Naa80 N-alpha-acetyltransferase 80, Mus musculus [Q9R123]

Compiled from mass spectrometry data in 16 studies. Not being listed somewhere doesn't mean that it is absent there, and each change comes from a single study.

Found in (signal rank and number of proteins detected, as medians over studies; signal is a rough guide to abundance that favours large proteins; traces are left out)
• heart  rank 3300 of 5900 (1 study)
• IMG microglial cells  rank 4500 of 8100 (1 study)
• subcutaneous adipose tissue  rank 5000 of 8700 (1 study)
• C2C12 cells  rank 4700 of 7200 (1 study)
• liver  rank 4800 of 7300 (2 studies, 3500 to 6000)
• visceral adipose tissue  rank 5200 of 8700 (1 study)
• glomeruli  rank 6500 of 9700 (1 study)

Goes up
• cytoplasmic fraction of livers from 3-month-old C57BL/6 mice; hepatocyte-specific Atg7 knockout vs control: 5.5x

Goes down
• splenic follicular B cells from mice, sorted and activated in culture with anti-IgM and IL-4 for 24 h; Myc knockout vs control: 2.1x (n=3)
• bone marrow-derived macrophages differentiated in vitro with M-CSF from C57BL/6J mice; LPS plus dexamethasone vs LPS alone (24 h): 2.3x (n=4)
• brain of C57BL/6J mice; 4 weeks vs 1 week of age: 1.8x (n=9)
• primary CD4+ T cells from mice transduced with an empty vector; CD3/CD28 activation for 24 h vs non-stimulated, empty vector: 1.5x (n=4)
• primary CD4+ T cells from mice transduced with an empty vector; CD3/CD28 activation for 48 h vs non-stimulated, empty vector: 1.7x (n=4)
• spleen of C57BL/6J mice; 4 weeks vs 1 week of age: 1.6x (n=10)

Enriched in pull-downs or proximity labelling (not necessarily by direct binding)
• streptavidin pull-downs of TurboID-biotinylated proteins from hippocampus-cortex of adult C57BL/6J mice expressing TurboID in neurons after 5 days of biotin in drinking water; BIN1 isoform 1-TurboID vs cytosolic TurboID proximity labeling: 2.2x (n=9)

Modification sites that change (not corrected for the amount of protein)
• S282 phosphorylation (Q9R123): mouse Ba/F3 pro-B cells expressing JAK2; EPO vs untreated, wild-type JAK2: 2.3x higher (n=4)
• S282 phosphorylation (Q9R123): mouse Ba/F3 pro-B cells expressing JAK2; ruxolitinib and EPO vs EPO alone, wild-type JAK2: 3x lower (n=4)
• S286 phosphorylation (Q9R123): mouse Ba/F3 pro-B cells expressing JAK2; EPO vs untreated, wild-type JAK2: 2.3x higher (n=4)
• S286 phosphorylation (Q9R123): mouse Ba/F3 pro-B cells expressing JAK2; ruxolitinib and EPO vs EPO alone, wild-type JAK2: 2.9x lower (n=4)
• S293 phosphorylation (Q9R123): mouse Ba/F3 pro-B cells expressing JAK2; ruxolitinib and EPO vs EPO alone, wild-type JAK2: 10x lower (n=4)
• S44 phosphorylation (Q9R123): mouse 3T3-L1 adipocytes differentiated in culture; insulin (100 nM, 10 min) vs no insulin, in MPQ-treated cells: quantified only in MPQ insulin (n=4)
• S44 phosphorylation (Q9R123): mouse 3T3-L1 adipocytes differentiated in culture; chronic insulin vs untreated, both insulin-stimulated: 2.6x lower (n=4)
• S44 phosphorylation (Q9R123): mouse 3T3-L1 adipocytes differentiated in culture; dexamethasone vs untreated, both insulin-stimulated: 2.3x lower (n=4)
• S44 phosphorylation (Q9R123): mouse 3T3-L1 adipocytes differentiated in culture; TNF vs untreated, both insulin-stimulated: 1.9x lower (n=4)
• S44 phosphorylation (Q9R123): mouse 3T3-L1 adipocytes differentiated in culture; antimycin A vs untreated, both insulin-stimulated: 2x lower (n=4)
• S8 phosphorylation (Q9R123): mouse 3T3-L1 adipocytes differentiated in culture; insulin (100 nM, 10 min) vs no insulin, in MPQ-treated cells: quantified only in MPQ insulin (n=4)
• S8 phosphorylation (Q9R123): ULK1/ULK2 double knockout mouse embryonic fibroblasts; HBSS starvation (1 h) vs fed DMEM, in ULK1-re-expressing cells: 2.3x lower (n=5)